Drosophila melanogaster Dmel\CG11854 (Protein takeout)

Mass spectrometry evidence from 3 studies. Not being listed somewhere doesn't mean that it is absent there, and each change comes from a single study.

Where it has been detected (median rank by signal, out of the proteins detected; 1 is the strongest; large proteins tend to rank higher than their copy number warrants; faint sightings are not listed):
  prepupa; no. 1100 of 6900 (1 study)

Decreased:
  whole third instar Drosophila melanogaster larvae | heterozygous dilp1 mutation vs mtDNA mutator alone | 9.7-fold (n=4)
  wing imaginal discs of third-instar larvae of Drosophila melanogaster | RpS3 heterozygous mutant vs wild type | 2.8-fold (n=3)